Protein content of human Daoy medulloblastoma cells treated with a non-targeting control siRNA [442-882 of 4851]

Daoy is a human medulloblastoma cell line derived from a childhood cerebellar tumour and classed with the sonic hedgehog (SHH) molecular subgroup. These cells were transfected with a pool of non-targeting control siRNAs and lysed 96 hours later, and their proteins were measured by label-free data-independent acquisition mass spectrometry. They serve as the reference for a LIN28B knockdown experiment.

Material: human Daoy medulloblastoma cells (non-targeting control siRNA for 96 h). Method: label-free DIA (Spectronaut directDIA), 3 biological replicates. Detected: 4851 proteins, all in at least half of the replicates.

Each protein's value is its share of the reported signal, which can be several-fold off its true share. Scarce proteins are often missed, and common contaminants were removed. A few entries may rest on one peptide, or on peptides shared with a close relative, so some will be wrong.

symbol	protein	amount (%)
SNRPB	Small nuclear ribonucleoprotein-associated proteins B and B'	0.043
PPA1	Inorganic pyrophosphatase	0.043
PSMD11	26S proteasome non-ATPase regulatory subunit 11	0.043
YARS1	Tyrosine--tRNA ligase, cytoplasmic	0.042
RUVBL1	RuvB-like 1	0.042
RUVBL2	RuvB-like 2	0.042
S100A10	Protein S100-A10	0.042
GMPS	GMP synthase [glutamine-hydrolyzing]	0.042
RAD23B	UV excision repair protein RAD23 homolog B	0.042
GOT2	Aspartate aminotransferase, mitochondrial	0.042
TXNRD1	Thioredoxin reductase 1, cytoplasmic	0.042
CSRP1	Cysteine and glycine-rich protein 1	0.042
RPS20	Small ribosomal subunit protein uS10	0.042
SSR4	Translocon-associated protein subunit delta	0.042
SRP14	Signal recognition particle 14 kDa protein	0.042
FKBP4	Peptidyl-prolyl cis-trans isomerase FKBP4	0.042
EIF3A	Eukaryotic translation initiation factor 3 subunit A	0.041
AHCY	Adenosylhomocysteinase	0.041
SSRP1	FACT complex subunit SSRP1	0.041
PDAP1	28 kDa heat- and acid-stable phosphoprotein	0.041
RAB10	Ras-related protein Rab-10	0.041
HLA-C	HLA class I histocompatibility antigen, C alpha chain	0.041
DHX15	ATP-dependent RNA helicase DHX15	0.041
DCTN2	Dynactin subunit 2	0.041
PRKAR1A	cAMP-dependent protein kinase type I-alpha regulatory subunit	0.041
PSMD8	26S proteasome non-ATPase regulatory subunit 8	0.04
RAB2A	Ras-related protein Rab-2A	0.04
RPL35	Large ribosomal subunit protein uL29	0.04
TPD52L2	Tumor protein D54	0.04
PCMT1	Protein-L-isoaspartate(D-aspartate) O-methyltransferase	0.04
NARS1	Asparagine--tRNA ligase, cytoplasmic	0.04
HNRNPA0	Heterogeneous nuclear ribonucleoprotein A0	0.04
SSB	Lupus La protein	0.04
ACTR2	Actin-related protein 2	0.04
NAP1L4	Nucleosome assembly protein 1-like 4	0.04
LRPPRC	Leucine-rich PPR motif-containing protein, mitochondrial	0.04
DSTN	Destrin	0.039
PDCD5	Programmed cell death protein 5	0.039
FEN1	Flap endonuclease 1	0.039
NUDC	Nuclear migration protein nudC	0.039
COPZ1	Coatomer subunit zeta-1	0.039
NASP	Nuclear autoantigenic sperm protein	0.039
CAPN2	Calpain-2 catalytic subunit	0.039
ATP5MG	ATP synthase F(0) complex subunit g, mitochondrial	0.039
CSTB	Cystatin-B	0.039
PSMD4	26S proteasome non-ATPase regulatory subunit 4	0.039
UBE2K	Ubiquitin-conjugating enzyme E2 K	0.039
PSMD13	26S proteasome non-ATPase regulatory subunit 13	0.039
LMAN2	Vesicular integral-membrane protein VIP36	0.039
VAPA	Vesicle-associated membrane protein-associated protein A	0.039
EIF2S3	Eukaryotic translation initiation factor 2 subunit 3	0.039
SUB1	Activated RNA polymerase II transcriptional coactivator p15	0.039
PSAT1	Phosphoserine aminotransferase	0.038
MRS2	Magnesium transporter MRS2 homolog, mitochondrial	0.038
DPY19L1	Protein C-mannosyl-transferase DPY19L1	0.038
SPTBN1	Spectrin beta chain, non-erythrocytic 1	0.038
COPG2	Coatomer subunit gamma-2	0.038
RAB11B	Ras-related protein Rab-11B	0.038
HDLBP	Vigilin	0.038
UBE2D3/UBE2D2	Ubiquitin-conjugating enzyme E2 D3	0.038
LASP1	LIM and SH3 domain protein 1	0.038
ATAD3A	ATPase family AAA domain-containing protein 3A	0.038
SYPL1	Synaptophysin-like protein 1	0.038
HSD17B10	3-hydroxyacyl-CoA dehydrogenase type-2	0.038
ATP5PO	ATP synthase peripheral stalk subunit OSCP, mitochondrial	0.037
SSR1	Translocon-associated protein subunit alpha	0.037
MYL12B/MYL12A	Myosin regulatory light chain 12B	0.037
GLRX3	Glutaredoxin-3	0.037
MCM5	DNA replication licensing factor MCM5	0.037
TUBB4A	Tubulin beta-4A chain	0.037
SARS1	Serine--tRNA ligase, cytoplasmic	0.037
AP2M1	AP-2 complex subunit mu	0.037
ARPC2	Actin-related protein 2/3 complex subunit 2	0.037
PAICS	Bifunctional phosphoribosylaminoimidazole carboxylase/phosphoribosylaminoimidazole succinocarboxamide synthetase	0.037
CDC37	Hsp90 co-chaperone Cdc37	0.036
PLEC	Plectin	0.036
RNH1	Ribonuclease inhibitor	0.036
OLA1	Obg-like ATPase 1	0.036
TNPO1	Transportin-1	0.036
COL6A1	Collagen alpha-1(VI) chain	0.036
TTLL12	Tubulin--tyrosine ligase-like protein 12	0.036
ABCF1	ATP-binding cassette sub-family F member 1	0.036
WDR77	Methylosome protein WDR77	0.036
ANP32B	Acidic leucine-rich nuclear phosphoprotein 32 family member B	0.036
ACTR1A	Alpha-centractin	0.036
EIF3C	Eukaryotic translation initiation factor 3 subunit C	0.036
SEPTIN7	Septin-7	0.036
SFPQ	Splicing factor, proline- and glutamine-rich	0.036
EIF3L	Eukaryotic translation initiation factor 3 subunit L	0.036
ADH5	Alcohol dehydrogenase class-3	0.035
GNB2	Guanine nucleotide-binding protein G(I)/G(S)/G(T) subunit beta-2	0.035
HADHA	Trifunctional enzyme subunit alpha, mitochondrial	0.035
CAPZA2	F-actin-capping protein subunit alpha-2	0.035
EIF1	Eukaryotic translation initiation factor 1	0.035
UBE2M	NEDD8-conjugating enzyme Ubc12	0.035
MAT2B	Methionine adenosyltransferase 2 subunit beta	0.035
BUB3	Mitotic checkpoint protein BUB3	0.035
PSMB6	Proteasome subunit beta type-6	0.035
UFD1	Ubiquitin recognition factor in ER-associated degradation protein 1	0.035
RSU1	Ras suppressor protein 1	0.035
ARCN1	Coatomer subunit delta	0.035
SF3B1	Splicing factor 3B subunit 1	0.034
PGLS	6-phosphogluconolactonase	0.034
ADRM1	Proteasomal ubiquitin receptor ADRM1	0.034
SF1	Splicing factor 1	0.034
PAFAH1B1	Platelet-activating factor acetylhydrolase IB subunit beta	0.034
SEPTIN2	Septin-2	0.034
TXNDC17	Thioredoxin domain-containing protein 17	0.034
TOMM70	Mitochondrial import receptor subunit TOM70	0.034
DNAJC7	DnaJ homolog subfamily C member 7	0.034
PPME1	Protein phosphatase methylesterase 1	0.034
ADSS2	Adenylosuccinate synthetase isozyme 2	0.034
CACYBP	Calcyclin-binding protein	0.034
CDV3	Protein CDV3 homolog	0.034
CSDE1	Cold shock domain-containing protein E1	0.034
EIF3E	Eukaryotic translation initiation factor 3 subunit E	0.033
SNRPE	Small nuclear ribonucleoprotein E	0.033
CNBP	CCHC-type zinc finger nucleic acid binding protein	0.033
RBM14	RNA-binding protein 14	0.033
MEST	Mesoderm-specific transcript homolog protein	0.033
PSMD6	26S proteasome non-ATPase regulatory subunit 6	0.033
RTCB	RNA-splicing ligase RtcB homolog	0.033
HMGB3	High mobility group protein B3	0.033
MYG1	MYG1 exonuclease	0.033
LARS1	Leucine--tRNA ligase, cytoplasmic	0.032
TPT1	Translationally-controlled tumor protein	0.032
HYOU1	Hypoxia up-regulated protein 1	0.032
GSTM3	Glutathione S-transferase Mu 3	0.032
IPO5	Importin-5	0.032
USP14	Ubiquitin carboxyl-terminal hydrolase 14	0.032
COL6A3	Collagen alpha-3(VI) chain	0.032
SLC3A2	Amino acid transporter heavy chain SLC3A2	0.032
ECPAS	Proteasome adapter and scaffold protein ECM29	0.032
ARPC1B	Actin-related protein 2/3 complex subunit 1B	0.032
BLMH	Bleomycin hydrolase	0.032
COL6A2	Collagen alpha-2(VI) chain	0.032
KARS1	Lysine--tRNA ligase	0.032
SNRPA1	U2 small nuclear ribonucleoprotein A'	0.032
HNRNPL	Heterogeneous nuclear ribonucleoprotein L	0.032
ATP1B3	Sodium/potassium-transporting ATPase subunit beta-3	0.032
UBE2L3	Ubiquitin-conjugating enzyme E2 L3	0.032
FH	Fumarate hydratase, mitochondrial	0.032
PDLIM1	PDZ and LIM domain protein 1	0.032
RBMX	RNA-binding motif protein, X chromosome	0.032
RHOC	Rho-related GTP-binding protein RhoC	0.032
EIF4G2	Eukaryotic translation initiation factor 4 gamma 2	0.032
SF3B3	Splicing factor 3B subunit 3	0.032
MAP1B	Microtubule-associated protein 1B	0.032
CTNNA1	Catenin alpha-1	0.031
XPO1	Exportin-1	0.031
DLST	Dihydrolipoyllysine-residue succinyltransferase component of 2-oxoglutarate dehydrogenase complex, mitochondrial	0.031
SNRPGP15/SNRPG	Putative small nuclear ribonucleoprotein G-like protein 15	0.031
GFPT2	Glutamine--fructose-6-phosphate aminotransferase [isomerizing] 2	0.031
HSPBP1	Hsp70-binding protein 1	0.031
MCM7	DNA replication licensing factor MCM7	0.031
EIF4G1	Eukaryotic translation initiation factor 4 gamma 1	0.031
SCRN1	Secernin-1	0.031
EIF4A3	Eukaryotic initiation factor 4A-III	0.031
NAPA	Alpha-soluble NSF attachment protein	0.031
ELOB	Elongin-B	0.031
FN1	Fibronectin	0.031
COPB1	Coatomer subunit beta	0.031
RHEB	GTP-binding protein Rheb	0.031
UNC45A	Protein unc-45 homolog A	0.031
NUTF2	Nuclear transport factor 2	0.03
COX7A2	Cytochrome c oxidase subunit 7A2, mitochondrial	0.03
SRP9	Signal recognition particle 9 kDa protein	0.03
ARID3B	AT-rich interactive domain-containing protein 3B	0.03
FARSA	Phenylalanine--tRNA ligase alpha subunit	0.03
LAP3	Cytosol aminopeptidase	0.03
RBM39	RNA-binding protein 39	0.03
HNRNPA3	Heterogeneous nuclear ribonucleoprotein A3	0.03
UAP1L1	UDP-N-acetylhexosamine pyrophosphorylase-like protein 1	0.03
GCLM	Glutamate--cysteine ligase regulatory subunit	0.03
PFDN2	Prefoldin subunit 2	0.03
COX4I1	Cytochrome c oxidase subunit 4 isoform 1, mitochondrial	0.03
ITGA2	Integrin alpha-2	0.03
SF3B2	Splicing factor 3B subunit 2	0.03
YWHAG	14-3-3 protein gamma	0.03
GET3	ATPase GET3	0.03
ALDOC	Fructose-bisphosphate aldolase C	0.03
PLOD3	Multifunctional procollagen lysine hydroxylase and glycosyltransferase LH3	0.03
MGST1	Microsomal glutathione S-transferase 1	0.03
CNDP2	Cytosolic non-specific dipeptidase	0.03
TPR	Nucleoprotein TPR	0.03
EPRS1	Bifunctional glutamate/proline--tRNA ligase	0.03
SARNP	SAP domain-containing ribonucleoprotein	0.03
HDGF	Hepatoma-derived growth factor	0.03
RPL17	Large ribosomal subunit protein uL22	0.03
IDH1	Isocitrate dehydrogenase [NADP] cytoplasmic	0.029
BANF1	Barrier-to-autointegration factor	0.029
ELAC2	Zinc phosphodiesterase ELAC protein 2	0.029
PRPS1	Ribose-phosphate pyrophosphokinase 1	0.029
RPS29	Small ribosomal subunit protein uS14	0.029
AK2	Adenylate kinase 2, mitochondrial	0.029
FDPS	Farnesyl pyrophosphate synthase	0.029
UAP1	UDP-N-acetylhexosamine pyrophosphorylase	0.029
HSPA4L	Heat shock 70 kDa protein 4L	0.029
GOT1	Aspartate aminotransferase, cytoplasmic	0.029
SRSF11	Serine/arginine-rich splicing factor 11	0.029
NDUFA4	Cytochrome c oxidase subunit NDUFA4	0.029
DPYSL2	Dihydropyrimidinase-related protein 2	0.029
SH3BGRL3	SH3 domain-binding glutamic acid-rich-like protein 3	0.029
GCN1	Stalled ribosome sensor GCN1	0.029
TMEM33	Transmembrane protein 33	0.029
MCM6	DNA replication licensing factor MCM6	0.029
RCN3	Reticulocalbin-3	0.029
UBE2V2	Ubiquitin-conjugating enzyme E2 variant 2	0.029
NMT1	Glycylpeptide N-tetradecanoyltransferase 1	0.029
TUBB3	Tubulin beta-3 chain	0.029
PPM1G	Protein phosphatase 1G	0.029
NT5E	5'-nucleotidase	0.029
THY1	Thy-1 membrane glycoprotein	0.028
SF3A3	Splicing factor 3A subunit 3	0.028
PSMD7	26S proteasome non-ATPase regulatory subunit 7	0.028
RPN2	Dolichyl-diphosphooligosaccharide--protein glycosyltransferase subunit 2	0.028
PFKL	ATP-dependent 6-phosphofructokinase, liver type	0.028
TMEM109	Voltage-gated monoatomic cation channel TMEM109	0.028
TNC	Tenascin	0.028
UBA2	SUMO-activating enzyme subunit 2	0.028
STOML2	Stomatin-like protein 2, mitochondrial	0.028
TBCA	Tubulin-specific chaperone A	0.028
GSPT1	Eukaryotic peptide chain release factor GTP-binding subunit ERF3A	0.028
RTCA	RNA 3'-terminal phosphate cyclase	0.028
FKBP3	Peptidyl-prolyl cis-trans isomerase FKBP3	0.028
SERPINE1	Plasminogen activator inhibitor 1	0.028
ITGAV	Integrin alpha-V	0.028
ELAVL1	ELAV-like protein 1	0.028
SQSTM1	Sequestosome-1	0.028
GNAI3	Guanine nucleotide-binding protein G(i) subunit alpha-3	0.028
EIF3I	Eukaryotic translation initiation factor 3 subunit I	0.028
ACAT2	Acetyl-CoA acetyltransferase, cytosolic	0.028
MYL6B	Myosin light chain 6B	0.028
MYBBP1A	Myb-binding protein 1A	0.028
DYNLL1	Dynein light chain 1, cytoplasmic	0.028
HSD17B4	Peroxisomal multifunctional enzyme type 2	0.028
CLIC4	Chloride intracellular channel protein 4	0.028
OGDH	2-oxoglutarate dehydrogenase complex component E1	0.027
COPE	Coatomer subunit epsilon	0.027
KIF5B	Kinesin-1 heavy chain	0.027
ABRACL	Costars family protein ABRACL	0.027
LSM3	U6 snRNA-associated Sm-like protein LSm3	0.027
TMED2	Transmembrane emp24 domain-containing protein 2	0.027
CYCS	Cytochrome c	0.027
DAZAP1	DAZ-associated protein 1	0.027
PRPF8	Pre-mRNA-processing-splicing factor 8	0.027
SAE1	SUMO-activating enzyme subunit 1	0.027
CTNND1	Catenin delta-1	0.027
MCTS1	Malignant T-cell-amplified sequence 1	0.027
ARPC5	Actin-related protein 2/3 complex subunit 5	0.027
CSNK2A1	Casein kinase II subunit alpha	0.027
TARDBP	TAR DNA-binding protein 43	0.027
TOP1	DNA topoisomerase 1	0.027
STT3A	Dolichyl-diphosphooligosaccharide--protein glycosyltransferase subunit STT3A	0.027
SNRNP70	U1 small nuclear ribonucleoprotein 70 kDa	0.027
TRA2B	Transformer-2 protein homolog beta	0.027
DNM2	Dynamin-2	0.027
SNRNP200	U5 small nuclear ribonucleoprotein 200 kDa helicase	0.027
NIBAN2	Protein Niban 2	0.027
TMEM167A	Protein kish-A	0.027
RPS27L	Ribosomal protein eS27-like	0.027
TOMM40	Mitochondrial import receptor subunit TOM40 homolog	0.027
SLC1A5	Neutral amino acid transporter B(0)	0.027
MIF	Macrophage migration inhibitory factor	0.027
PSMB9	Proteasome subunit beta type-9	0.027
PSMD5	26S proteasome non-ATPase regulatory subunit 5	0.027
APMAP	Adipocyte plasma membrane-associated protein	0.027
SNRPD1	Small nuclear ribonucleoprotein Sm D1	0.027
TRAP1	Heat shock protein 75 kDa, mitochondrial	0.026
HUWE1	E3 ubiquitin-protein ligase HUWE1	0.026
SLC25A6	ADP/ATP translocase 3	0.026
SNX3	Sorting nexin-3	0.026
HK1	Hexokinase-1	0.026
CBR3	Carbonyl reductase [NADPH] 3	0.026
RTRAF	RNA transcription, translation and transport factor protein	0.026
ARHGDIB	Rho GDP-dissociation inhibitor 2	0.026
PDCD7	Programmed cell death protein 7	0.026
SRRT	Serrate RNA effector molecule homolog	0.026
UBE2I	SUMO-conjugating enzyme UBC9	0.026
EHD4	EH domain-containing protein 4	0.026
DNM1L	Dynamin-1-like protein	0.026
OTUB1	Ubiquitin thioesterase OTUB1	0.026
TMOD3	Tropomodulin-3	0.026
NAA15	N-alpha-acetyltransferase 15, NatA auxiliary subunit	0.026
SF3A1	Splicing factor 3A subunit 1	0.026
TMED9	Transmembrane emp24 domain-containing protein 9	0.026
PTMA	Prothymosin alpha	0.026
STAT1	Signal transducer and activator of transcription 1-alpha/beta	0.026
LTA4H	Leukotriene A-4 hydrolase	0.026
PSMB7	Proteasome subunit beta type-7	0.026
ACADVL	Very long-chain specific acyl-CoA dehydrogenase, mitochondrial	0.026
G6PD	Glucose-6-phosphate 1-dehydrogenase	0.025
DNAJA1	DnaJ homolog subfamily A member 1	0.025
SBDS	Ribosome maturation protein SBDS	0.025
BTF3	Transcription factor BTF3	0.025
HDAC1	Histone deacetylase 1	0.025
PDHA1	Pyruvate dehydrogenase E1 component subunit alpha, somatic form, mitochondrial	0.025
TUBA4A	Tubulin alpha-4A chain	0.025
PTGR1	Prostaglandin reductase 1	0.025
ANXA7	Annexin A7	0.025
TSN	Translin	0.025
FXR1	RNA-binding protein FXR1	0.025
RAB1B	Ras-related protein Rab-1B	0.025
SEC24C	Protein transport protein Sec24C	0.025
RAB13	Ras-related protein Rab-13	0.025
EIF2S2	Eukaryotic translation initiation factor 2 subunit 2	0.025
EIF3J	Eukaryotic translation initiation factor 3 subunit J	0.025
HMGCS1	Hydroxymethylglutaryl-CoA synthase, cytoplasmic	0.025
LYPLA2	Acyl-protein thioesterase 2	0.025
LMAN1	Protein ERGIC-53	0.025
PSMG2	Proteasome assembly chaperone 2	0.025
RANGAP1	Ran GTPase-activating protein 1	0.025
RBM4	RNA-binding protein 4	0.025
DDX46	Probable ATP-dependent RNA helicase DDX46	0.025
PSME3	Proteasome activator complex subunit 3	0.025
AIMP2	Aminoacyl tRNA synthase complex-interacting multifunctional protein 2	0.025
ATP6V1A	V-type proton ATPase catalytic subunit A	0.025
SRPRB	Signal recognition particle receptor subunit beta	0.025
NPEPPS	Puromycin-sensitive aminopeptidase	0.025
S100A11	Protein S100-A11	0.025
SEC61A1	Protein transport protein Sec61 subunit alpha isoform 1	0.024
TUBAL3	Tubulin alpha chain-like 3	0.024
TTC1	Tetratricopeptide repeat protein 1	0.024
CFL2	Cofilin-2	0.024
RALB	Ras-related protein Ral-B	0.024
TXNDC12	Thioredoxin domain-containing protein 12	0.024
KHDRBS1	KH domain-containing, RNA-binding, signal transduction-associated protein 1	0.024
EIF5B	Eukaryotic translation initiation factor 5B	0.024
ILVBL	2-hydroxyacyl-CoA lyase 2	0.024
PPP1CC	Serine/threonine-protein phosphatase PP1-gamma catalytic subunit	0.024
DDX39A	ATP-dependent RNA helicase DDX39A	0.024
PPP1R7	Protein phosphatase 1 regulatory subunit 7	0.024
ARPC5L	Actin-related protein 2/3 complex subunit 5-like protein	0.024
ARPC1A	Actin-related protein 2/3 complex subunit 1A	0.024
EIF3D	Eukaryotic translation initiation factor 3 subunit D	0.024
EIF2A	Eukaryotic translation initiation factor 2A	0.024
CPSF3	Cleavage and polyadenylation specificity factor subunit 3	0.024
PPP1CB	Serine/threonine-protein phosphatase PP1-beta catalytic subunit	0.024
KIF5C	Kinesin heavy chain isoform 5C	0.024
CCAR2	Cell cycle and apoptosis regulator protein 2	0.024
STT3B	Dolichyl-diphosphooligosaccharide--protein glycosyltransferase subunit STT3B	0.024
IGF2BP1	Insulin-like growth factor 2 mRNA-binding protein 1	0.024
SMS	Spermine synthase	0.024
CAVIN1	Caveolae-associated protein 1	0.024
COPG1	Coatomer subunit gamma-1	0.024
ATP2A2	Sarcoplasmic/endoplasmic reticulum calcium ATPase 2	0.024
AP1B1	AP-1 complex subunit beta-1	0.024
BAG2	BAG family molecular chaperone regulator 2	0.024
SKP1	S-phase kinase-associated protein 1	0.024
SEC23A	Protein transport protein Sec23A	0.024
PYGB	Glycogen phosphorylase, brain form	0.023
DDB1	DNA damage-binding protein 1	0.023
GSR	Glutathione reductase, mitochondrial	0.023
EEF1E1	Eukaryotic translation elongation factor 1 epsilon-1	0.023
MAP4	Microtubule-associated protein 4	0.023
PRKCA	Protein kinase C alpha type	0.023
UGGT1	UDP-glucose:glycoprotein glucosyltransferase 1	0.023
TMED10	Transmembrane emp24 domain-containing protein 10	0.023
LRRC47	Leucine-rich repeat-containing protein 47	0.023
CKB	Creatine kinase B-type	0.023
MAGEC1	Melanoma-associated antigen C1	0.023
GLOD4	Glyoxalase domain-containing protein 4	0.023
LGALS3	Galectin-3	0.023
HSD17B12	Very-long-chain 3-oxoacyl-CoA reductase	0.023
MCM4	DNA replication licensing factor MCM4	0.023
GFPT1	Glutamine--fructose-6-phosphate aminotransferase [isomerizing] 1	0.023
ETFB	Electron transfer flavoprotein subunit beta	0.023
SERPINB6	Serpin B6	0.023
ABCD3	ATP-binding cassette sub-family D member 3	0.023
SEC61G	Protein transport protein Sec61 subunit gamma	0.023
PLA2G4A	Cytosolic phospholipase A2	0.023
FKBP10	Peptidyl-prolyl cis-trans isomerase FKBP10	0.023
STRAP	Serine-threonine kinase receptor-associated protein	0.023
SFXN1	Sideroflexin-1	0.023
BAG6	Large proline-rich protein BAG6	0.023
THRAP3	Thyroid hormone receptor-associated protein 3	0.023
PGM3	Phosphoacetylglucosamine mutase	0.023
PTTG1IP	Pituitary tumor-transforming gene 1 protein-interacting protein	0.023
TNPO3	Transportin-3	0.023
MRTO4	mRNA turnover protein 4 homolog	0.023
YKT6	Synaptobrevin homolog YKT6	0.023
PFN2	Profilin-2	0.023
RECQL	ATP-dependent DNA helicase Q1	0.023
DDX6	Probable ATP-dependent RNA helicase DDX6	0.023
ANP32E	Acidic leucine-rich nuclear phosphoprotein 32 family member E	0.022
ARL6IP5	PRA1 family protein 3	0.022
DEK	Protein DEK	0.022
CYRIB	CYFIP-related Rac1 interactor B	0.022
MTREX	Exosome RNA helicase MTR4	0.022
ABCE1	ATP-binding cassette sub-family E member 1	0.022
SNRPA	U1 small nuclear ribonucleoprotein A	0.022
EZHIP	EZH inhibitory protein	0.022
PDCD6IP	Programmed cell death 6-interacting protein	0.022
CLNS1A	Methylosome subunit pICln	0.022
DNAJB1	DnaJ homolog subfamily B member 1	0.022
QARS1	Glutamine--tRNA ligase	0.022
GNPDA1	Glucosamine-6-phosphate deaminase 1	0.022
MCM2	DNA replication licensing factor MCM2	0.022
AP2A1	AP-2 complex subunit alpha-1	0.022
CYFIP1	Cytoplasmic FMR1-interacting protein 1	0.022
SRSF6	Serine/arginine-rich splicing factor 6	0.022
SSBP1	Single-stranded DNA-binding protein, mitochondrial	0.022
GNB1	Guanine nucleotide-binding protein G(I)/G(S)/G(T) subunit beta-1	0.022
PSMG1	Proteasome assembly chaperone 1	0.022
TIPRL	TIP41-like protein	0.022
FARSB	Phenylalanine--tRNA ligase beta subunit	0.022
ILK	Scaffold protein ILK	0.022
SNU13	NHP2-like protein 1	0.022
HNRNPF	Heterogeneous nuclear ribonucleoprotein F	0.022
NUDT5	ADP-sugar pyrophosphatase	0.022
PURB	Transcriptional regulator protein Pur-beta	0.022
GALE	UDP-glucose 4-epimerase	0.022
RNPEP	Aminopeptidase B	0.022
MAPK1	Mitogen-activated protein kinase 1	0.022
QKI	KH domain-containing RNA-binding protein QKI	0.022
SLIRP	SRA stem-loop-interacting RNA-binding protein, mitochondrial	0.022
TATDN1	Deoxyribonuclease TATDN1	0.021
DHCR24	Delta(24)-sterol reductase	0.021
COLGALT1	Procollagen galactosyltransferase 1	0.021
JPT2	Jupiter microtubule associated homolog 2	0.021
NDUFS3	NADH dehydrogenase [ubiquinone] iron-sulfur protein 3, mitochondrial	0.021
P4HA2	Prolyl 4-hydroxylase subunit alpha-2	0.021
SLX9	Ribosome biogenesis protein SLX9 homolog	0.021
EIF3K	Eukaryotic translation initiation factor 3 subunit K	0.021
PAK2	Serine/threonine-protein kinase PAK 2	0.021
HNRNPUL1	Heterogeneous nuclear ribonucleoprotein U-like protein 1	0.021
CSTF2	Cleavage stimulation factor subunit 2	0.021
SDHB	Succinate dehydrogenase [ubiquinone] iron-sulfur subunit, mitochondrial	0.021
CAPG	Macrophage-capping protein	0.021
PANX1	Pannexin-1	0.021
FERMT2	Fermitin family homolog 2	0.021
WASL	Actin nucleation-promoting factor WASL	0.021
PITPNB	Phosphatidylinositol transfer protein beta isoform	0.021
PDCD10	Programmed cell death protein 10	0.021
BZW2	eIF5-mimic protein 1	0.021
ESD	S-formylglutathione hydrolase	0.021
PRDX2	Peroxiredoxin-2	0.021
LACTB	Serine beta-lactamase-like protein LACTB, mitochondrial	0.021
TAPBP	Tapasin	0.021
CTPS1	CTP synthase 1	0.021
CTTN	Src substrate cortactin	0.021